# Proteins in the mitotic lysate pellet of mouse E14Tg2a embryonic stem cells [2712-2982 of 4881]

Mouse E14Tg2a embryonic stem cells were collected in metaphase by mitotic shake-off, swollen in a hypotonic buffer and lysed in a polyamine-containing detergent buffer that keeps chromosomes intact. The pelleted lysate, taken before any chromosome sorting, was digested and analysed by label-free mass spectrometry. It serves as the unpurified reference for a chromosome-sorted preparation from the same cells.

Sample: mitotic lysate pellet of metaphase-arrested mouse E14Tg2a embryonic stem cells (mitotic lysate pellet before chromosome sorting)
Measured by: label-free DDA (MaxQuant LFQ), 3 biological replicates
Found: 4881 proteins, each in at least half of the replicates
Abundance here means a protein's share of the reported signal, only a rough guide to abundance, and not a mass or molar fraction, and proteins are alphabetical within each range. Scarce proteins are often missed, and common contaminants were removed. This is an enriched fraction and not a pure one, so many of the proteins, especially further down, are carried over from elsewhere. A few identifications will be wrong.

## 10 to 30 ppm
Symbol	Protein name	Annotated in
Acaa2	3-ketoacyl-CoA thiolase, mitochondrial	mitochondrion
Adissp	Adipose-secreted signaling protein	secreted
Adpgk	ADP-dependent glucokinase	secreted
Alad	Delta-aminolevulinic acid dehydratase	cytoplasm and cytosol
Aldh3a2	Aldehyde dehydrogenase family 3 member A2	membrane and microsome membrane
Alg2	Alpha-1,3/1,6-mannosyltransferase ALG2	endoplasmic reticulum
Anapc4	Anaphase-promoting complex subunit 4	nucleus
Ankrd11	Ankyrin repeat domain-containing protein 11	nucleus
Anxa5	Annexin A5	
Ap1m1	AP-1 complex subunit mu-1	Golgi and cytoplasmic vesicle
Apool	MICOS complex subunit Mic27	mitochondrion
Arfgap2	ADP-ribosylation factor GTPase-activating protein 2	cytoplasm and Golgi
Arhgap19	Rho GTPase-activating protein 19	
Arid3b	AT-rich interactive domain-containing protein 3B	nucleus
Arl6ip5	PRA1 family protein 3	endoplasmic reticulum and cell membrane
Atr	Serine/threonine-protein kinase ATR	nucleus and chromosome
Bag2	BAG family molecular chaperone regulator 2	
Bag3	BAG family molecular chaperone regulator 3	nucleus and cytoplasm
Bag4	BAG family molecular chaperone regulator 4	cytoplasm
Bbx	HMG box transcription factor BBX	nucleus
Bcar1	Breast cancer anti-estrogen resistance protein 1	cell junction and focal adhesion
Bmp2k	BMP-2-inducible protein kinase	nucleus
Bola1	BolA-like protein 1	mitochondrion
Brd4	Bromodomain-containing protein 4	nucleus and chromosome
Brpf1	Peregrin	nucleus and chromosome
Cab39	Calcium-binding protein 39	cytoplasm
Calcoco1	Calcium-binding and coiled-coil domain-containing protein 1	cytoplasm and nucleus
Capn2	Calpain-2 catalytic subunit	cytoplasm and cell membrane
Capns1	Calpain small subunit 1	cytoplasm and cell membrane
Cc2d1b	Coiled-coil and C2 domain-containing protein 1B	nucleus
Ccdc9	Coiled-coil domain-containing protein 9	
Ccs	Copper chaperone for superoxide dismutase	cytoplasm
Cd109	CD109 antigen	cell membrane
Cd81	CD81 antigen	cell membrane and basolateral cell membrane
Cdc27	Cell division cycle protein 27 homolog	nucleus and cytoplasm
Cdc34	Ubiquitin-conjugating enzyme E2 R1	cytoplasm and nucleus
Cenpq	Centromere protein Q	nucleus and chromosome
Cenpt	Centromere protein T	nucleus and chromosome
Cep44	Centrosomal protein of 44 kDa	cytoplasm and cytoskeleton
Cep78	Centrosomal protein of 78 kDa	cytoplasm and cytoskeleton
Cgnl1	Cingulin-like protein 1	cell junction and tight junction
Chaf1b	Chromatin assembly factor 1 subunit B	nucleus and cytoplasm
Ciao1	Probable cytosolic iron-sulfur protein assembly protein CIAO1	cytoplasm
Clpb	Mitochondrial disaggregase	mitochondrion
Cnn2	Calponin-2	
Cnot8	CCR4-NOT transcription complex subunit 8	cytoplasm and nucleus
Cops5	COP9 signalosome complex subunit 5	cytoplasm and cytosol
Cops6	COP9 signalosome complex subunit 6	cytoplasm and nucleus
Cops8	COP9 signalosome complex subunit 8	cytoplasm and nucleus
Coq9	Ubiquinone biosynthesis protein COQ9, mitochondrial	mitochondrion
Cpne3	Copine-3	nucleus and cytoplasm
Crk	Adapter molecule crk	cytoplasm and cell membrane
Csnk1a1	Casein kinase I isoform alpha	cytoplasm and cytoskeleton
Cstf3	Cleavage stimulation factor subunit 3	nucleus
Ctc1	CST complex subunit CTC1	nucleus and chromosome
Ctu2	Cytoplasmic tRNA 2-thiolation protein 2	cytoplasm
Cyb5r1	NADH-cytochrome b5 reductase 1	membrane
Cyth2	Cytohesin-2	cell membrane and cytoplasm
Dapk3	Death-associated protein kinase 3	nucleus and pml body
Dcaf1	DDB1- and CUL4-associated factor 1	cytoplasm and nucleus
Dctpp1	dCTP pyrophosphatase 1	cytoplasm and cytosol
Ddrgk1	DDRGK domain-containing protein 1	endoplasmic reticulum
Ddx55	ATP-dependent RNA helicase DDX55	nucleus and nucleoplasm
Dennd2c	DENN domain-containing protein 2C	
Denr	Density-regulated protein	cytoplasm
Dhcr24	Delta(24)-sterol reductase	endoplasmic reticulum and Golgi
Dlgap4	Disks large-associated protein 4	membrane
Dnajc19	Mitochondrial import inner membrane translocase subunit TIM14	mitochondrion
Dnajc3	DnaJ homolog subfamily C member 3	endoplasmic reticulum
Dsn1	Kinetochore-associated protein DSN1 homolog	nucleus and chromosome
Ears2	Nondiscriminating glutamyl-tRNA synthetase EARS2, mitochondrial	mitochondrion
Efr3a	Protein EFR3 homolog A	cell membrane and cytoplasm
Eif2b1	Translation initiation factor eIF2B subunit alpha	cytoplasm and cytosol
Emc1	ER membrane protein complex subunit 1	endoplasmic reticulum
Emsy	BRCA2-interacting transcriptional repressor EMSY	nucleus
Ep400	E1A-binding protein p400	nucleus
Exoc5	Exocyst complex component 5	cytoplasm and midbody
Exosc3	Exosome complex component RRP40	cytoplasm and nucleus
Exosc8	Exosome complex component RRP43	cytoplasm and nucleus
Exosc9	Exosome complex component RRP45	cytoplasm and nucleus
Fads1	Acyl-CoA (8-3)-desaturase	endoplasmic reticulum and mitochondrion
Fam136a	Protein FAM136A	
Fam83d	Protein FAM83D	cytoplasm and cytoskeleton
Fanci	Fanconi anemia group I protein homolog	nucleus and cytoplasm
Fbxo22	F-box only protein 22	cytoplasm and myofibril
Fermt2	Fermitin family homolog 2	cytoplasm and cell cortex
Fkbp10	Peptidyl-prolyl cis-trans isomerase FKBP10	endoplasmic reticulum
Fkbp2	Peptidyl-prolyl cis-trans isomerase FKBP2	endoplasmic reticulum
Flnc	Filamin-C	cytoplasm and membrane
Foxk1	Forkhead box protein K1	nucleus and cytoplasm
Foxo1	Forkhead box protein O1	cytoplasm and nucleus
Foxp4	Forkhead box protein P4	nucleus
Gatd1	Glutamine amidotransferase-like class 1 domain-containing protein 1	secreted and early endosome
Gcc1	GRIP and coiled-coil domain-containing protein 1	cytoplasm and Golgi
Gcfc2	Intron Large complex component GCFC2	nucleus and nucleoplasm
Get4	Golgi to ER traffic protein 4 homolog	cytoplasm and cytosol
Gid8	Glucose-induced degradation protein 8 homolog	cytoplasm and nucleus
Gle1	mRNA export factor GLE1	nucleus and cytoplasm
Gmppa	Mannose-1-phosphate guanylyltransferase regulatory subunit alpha	cytoplasm
Gon4l	GON-4-like protein	nucleus
Gpn1	GPN-loop GTPase 1	cytoplasm and nucleus
H2bu2/H2bc26	H2B.U histone 2	nucleus and chromosome
H3c1	Histone H3.1	nucleus and chromosome
Haus5	HAUS augmin-like complex subunit 5	cytoplasm and cytoskeleton
Hebp1	Heme-binding protein 1	cytoplasm
Hpcal1	Hippocalcin-like protein 1	membrane
Hs1bp3	HCLS1-binding protein 3	
Hsbp1	Heat shock factor-binding protein 1	nucleus
Hspbp1	Hsp70-binding protein 1	
Ino80b	INO80 complex subunit B	nucleus and nucleolus
Ino80d	INO80 complex subunit D	nucleus
Isoc1	Isochorismatase domain-containing protein 1	
Isoc2a	Isochorismatase domain-containing protein 2A	cytoplasm and nucleus
Ist1	IST1 homolog	cytoplasmic vesicle and cytoplasm
Itsn2	Intersectin-2	cytoplasm
Kirrel1	Kin of IRRE-like protein 1	cell membrane
Kpna6	Importin subunit alpha-7	cytoplasm
Lactb2	Endoribonuclease LACTB2	mitochondrion
Lancl1	Glutathione S-transferase LANCL1	cytoplasm and cell membrane
Lpcat1	Lysophosphatidylcholine acyltransferase 1	endoplasmic reticulum and Golgi
Lrrfip1	Leucine-rich repeat flightless-interacting protein 1	nucleus and cytoplasm
Lzic	Protein LZIC	
Magi1	Membrane-associated guanylate kinase, WW and PDZ domain-containing protein 1	cytoplasm and cell membrane
Map2k3	Dual specificity mitogen-activated protein kinase kinase 3	
Map2k4	Dual specificity mitogen-activated protein kinase kinase 4	cytoplasm and nucleus
Map7d3	MAP7 domain-containing protein 3	cytoplasm and cytoskeleton
Marf1	Meiosis regulator and mRNA stability factor 1	peroxisome
Max	Protein max	nucleus and cell projection
Mcat	Malonyl-CoA-acyl carrier protein transacylase, mitochondrial	mitochondrion
Mcph1	Microcephalin	cytoplasm and cytoskeleton
Mcts1	Malignant T-cell-amplified sequence 1	cytoplasm
Mecp2	Methyl-CpG-binding protein 2	nucleus
Med4	Mediator of RNA polymerase II transcription subunit 4	nucleus
Mepce	7SK snRNA methylphosphate capping enzyme	nucleus
Mia2	Melanoma inhibitory activity protein 2	endoplasmic reticulum
Micos13	MICOS complex subunit MIC13	mitochondrion
Mkln1	Muskelin	cytoplasm and cytosol
Mlh1	DNA mismatch repair protein Mlh1	nucleus and chromosome
Mpp1	55 kDa erythrocyte membrane protein	cell membrane and cell projection
Mrpl1	Large ribosomal subunit protein uL1m	mitochondrion
Mrpl22	Large ribosomal subunit protein uL22m	mitochondrion
Mrps17	Small ribosomal subunit protein uS17m	mitochondrion
Mrps28	Small ribosomal subunit protein bS1m	mitochondrion
Msmo1	Methylsterol monooxygenase 1	endoplasmic reticulum
Mtfr1l	Mitochondrial fission regulator 1-like	mitochondrion
Mtpap	Poly(A) RNA polymerase, mitochondrial	cytoplasm and mitochondrion
Mtss1	Protein MTSS 1	cytoplasm and cytoskeleton
Mvd	Diphosphomevalonate decarboxylase	cytoplasm
Myo19	Unconventional myosin-XIX	mitochondrion and cytoplasm
Myo7a	Unconventional myosin-VIIa	cytoplasm and cell cortex
Mzt1	Mitotic-spindle organizing protein 1	cytoplasm and cytoskeleton
Nanog	Homeobox protein NANOG	nucleus
Naxd	ATP-dependent (S)-NAD(P)H-hydrate dehydratase	mitochondrion
Ncbp3	Nuclear cap-binding protein subunit 3	nucleus and cytoplasm
Ncln	BOS complex subunit NCLN	endoplasmic reticulum
Ndc1	Nucleoporin NDC1	nucleus and nuclear pore complex
Ndufb11	NADH dehydrogenase [ubiquinone] 1 beta subcomplex subunit 11, mitochondrial	mitochondrion
Ndufb9	NADH dehydrogenase [ubiquinone] 1 beta subcomplex subunit 9	mitochondrion
Nedd8	Ubiquitin-like protein NEDD8	nucleus
Nfs1	Cysteine desulfurase	mitochondrion
Niban1	Protein Niban 1	cytoplasm and membrane
Nodal	Nodal	secreted
Nploc4	Nuclear protein localization protein 4 homolog	cytoplasm and cytosol
Nptn	Neuroplastin	cell membrane and postsynaptic density
Nrde2	Nuclear exosome regulator NRDE2	nucleus and nucleolus
Nrf1	Nuclear respiratory factor 1	nucleus
Nsd2	Histone-lysine N-methyltransferase NSD2	nucleus and chromosome
Nsdhl	Sterol-4-alpha-carboxylate 3-dehydrogenase, decarboxylating	endoplasmic reticulum and lipid droplet
Nsl1	Kinetochore-associated protein NSL1 homolog	nucleus and chromosome
Nudt16l1	Tudor-interacting repair regulator protein	nucleus
Odc1	Ornithine decarboxylase	
Ofd1	Centriole and centriolar satellite protein OFD1	cytoplasm and cytoskeleton
Otud6b	Deubiquitinase OTUD6B	
Pakap	PALM2-AKAP2 fusion protein	apical cell membrane
Parl	Presenilin-associated rhomboid-like protein, mitochondrial	mitochondrion and nucleus
Pc	Pyruvate carboxylase, mitochondrial	mitochondrion
Pcyt1a	Choline-phosphate cytidylyltransferase A	cytoplasm and cytosol
Pex14	Peroxisomal membrane protein PEX14	peroxisome
Plcb3	1-phosphatidylinositol 4,5-bisphosphate phosphodiesterase beta-3	cytoplasm and membrane
Plcd3	1-phosphatidylinositol 4,5-bisphosphate phosphodiesterase delta-3	membrane and cytoplasm
Plcg1	1-phosphatidylinositol 4,5-bisphosphate phosphodiesterase gamma-1	cell projection and lamellipodium
Pls3	Plastin-3	cytoplasm
Pnisr	Arginine/serine-rich protein PNISR	nucleus
Pold2	DNA polymerase delta subunit 2	nucleus
Ppm1b	Protein phosphatase 1B	cytoplasm and cytosol
Ppm1d	Protein phosphatase 1D	nucleus and cytoplasm
Ppp1r10	Serine/threonine-protein phosphatase 1 regulatory subunit 10	nucleus and chromosome
Ppp1r2	Protein phosphatase inhibitor 2	
Ppp4r3a	Serine/threonine-protein phosphatase 4 regulatory subunit 3A	cytoplasm and cytoskeleton
Preb	Guanine nucleotide-exchange factor SEC12	endoplasmic reticulum and nucleus
Prim2	DNA primase large subunit	
Prkar1a	cAMP-dependent protein kinase type I-alpha regulatory subunit	cell membrane
Psmg1	Proteasome assembly chaperone 1	cytoplasm and endoplasmic reticulum
Ptbp2	Polypyrimidine tract-binding protein 2	nucleus
Ptms	Parathymosin	
Rab23	Ras-related protein Rab-23	cell membrane and cytoplasm
Rab6a/Rab6b	Ras-related protein Rab-6A	Golgi and cytoplasmic vesicle
Rad23a	UV excision repair protein RAD23 homolog A	nucleus
Rangrf	Ran guanine nucleotide release factor	nucleus and cytoplasm
Rbbp5	Retinoblastoma-binding protein 5	nucleus
Rbms2	RNA-binding motif, single-stranded-interacting protein 2	nucleus
Rhot2	Mitochondrial Rho GTPase 2	mitochondrion
Riox1	Ribosomal oxygenase 1	nucleus and nucleolus
Rnaseh2a	Ribonuclease H2 subunit A	nucleus
Rnf126	E3 ubiquitin-protein ligase RNF126	cytoplasm and nucleus
Rnf40	E3 ubiquitin-protein ligase BRE1B	nucleus
Rock1	Rho-associated protein kinase 1	cytoplasm and cytoskeleton
Rpe	Ribulose-phosphate 3-epimerase	
Sacm1l	Phosphatidylinositol-3-phosphatase SAC1	endoplasmic reticulum and Golgi
Samd1	Sterile alpha motif domain-containing protein 1	nucleus and chromosome
Sbno1	Protein strawberry notch homolog 1	nucleus
Sec23a	Protein transport protein Sec23A	cytoplasmic vesicle and copii-coated vesicle membrane
Serf2/Serf1	Small EDRK-rich factor 2	
Sfswap	Splicing factor, suppressor of white-apricot homolog	nucleus
Sinhcaf	SIN3-HDAC complex-associated factor	nucleus
Slc12a2	Solute carrier family 12 member 2	basolateral cell membrane
Slc20a2	Sodium-dependent phosphate transporter 2	cell membrane and apical cell membrane
Slc25a11	Mitochondrial 2-oxoglutarate/malate carrier protein	mitochondrion
Slc25a12	Electrogenic aspartate/glutamate antiporter SLC25A12, mitochondrial	mitochondrion
Slc38a2	Sodium-coupled neutral amino acid symporter 2	cell membrane
Slc39a7	Zinc transporter SLC39A7	endoplasmic reticulum and Golgi
Smarcd2	SWI/SNF-related matrix-associated actin-dependent regulator of chromatin subfamily D member 2	nucleus
Snx27	Sorting nexin-27	early endosome membrane and cytoplasm
Spry2	Protein sprouty homolog 2	cytoplasm and cytoskeleton
Sptlc1	Serine palmitoyltransferase 1	endoplasmic reticulum
Stk4	Serine/threonine-protein kinase 4	cytoplasm and nucleus
Strn3	Striatin-3	cytoplasm and membrane
Sugp1	SURP and G-patch domain-containing protein 1	nucleus
Supv3l1	ATP-dependent RNA helicase SUPV3L1, mitochondrial	nucleus and mitochondrion
Surf2	Surfeit locus protein 2	
Taf6	Transcription initiation factor TFIID subunit 6	nucleus
Tax1bp1	Tax1-binding protein 1 homolog	cytoplasm and mitochondrion
Tbcc	Tubulin-specific chaperone C	cytoplasm
Tbl1xr1	F-box-like/WD repeat-containing protein TBL1XR1	nucleus
Tcea3	Transcription elongation factor A protein 3	nucleus
Tdrd3	Tudor domain-containing protein 3	cytoplasm and nucleus
Thoc1	THO complex subunit 1	nucleus and nucleoplasm
Tigar	Fructose-2,6-bisphosphatase TIGAR	cytoplasm and nucleus
Timm8b	Mitochondrial import inner membrane translocase subunit Tim8 B	mitochondrion
Tmem237	Transmembrane protein 237	membrane and cell projection
Tmtc3	Protein O-mannosyl-transferase TMTC3	membrane and endoplasmic reticulum
Tmx1	Thioredoxin-related transmembrane protein 1	endoplasmic reticulum and mitochondrion
Top3a	DNA topoisomerase 3-alpha	mitochondrion
Trmt1l	tRNA (guanine(27)-N(2))-dimethyltransferase	nucleus and nucleolus
Trmt5	tRNA (guanine(37)-N(1))-methyltransferase	mitochondrion and nucleus
Ttc1	Tetratricopeptide repeat protein 1	
Ttc27	Tetratricopeptide repeat protein 27	
Tubb1	Tubulin beta-1 chain	cytoplasm and cytoskeleton
Tubgcp4	Gamma-tubulin complex component 4	cytoplasm and cytoskeleton
Txnip	Thioredoxin-interacting protein	cytoplasm
Ubac2	Ubiquitin-associated domain-containing protein 2	endoplasmic reticulum
Ube2z	Ubiquitin-conjugating enzyme E2 Z	cytoplasm and nucleus
Ubqln2	Ubiquilin-2	cytoplasm and nucleus
Usp8	Ubiquitin carboxyl-terminal hydrolase 8	cytoplasm and nucleus
Utp23	rRNA-processing protein UTP23 homolog	nucleus and nucleolus
Vamp3	Vesicle-associated membrane protein 3	early endosome membrane and recycling endosome membrane
Vamp8	Vesicle-associated membrane protein 8	lysosome and late endosome membrane
Vps29	Vacuolar protein sorting-associated protein 29	cytoplasm and membrane
Vps33b	Vacuolar protein sorting-associated protein 33B	late endosome membrane and lysosome
Wdr26	WD repeat-containing protein 26	cytoplasm and nucleus
Wnk1	Serine/threonine-protein kinase WNK1	cytoplasm and nucleus
Wrnip1	ATPase WRNIP1	nucleus and cytoplasm
Xpo4	Exportin-4	cytoplasm and nucleus
Yap1	Transcriptional coactivator YAP1	cytoplasm and nucleus
Zc3h14	Zinc finger CCCH domain-containing protein 14	nucleus
Zfp120	Zinc finger protein 120	nucleus
Zgpat	Zinc finger CCCH-type with G patch domain-containing protein	nucleus
Znf12	Zinc finger protein 12	nucleus
Znf143	Zinc finger protein 143	nucleus
Znf593	Zinc finger protein 593	nucleus and nucleolus
Znf865	Zinc finger protein 865	nucleus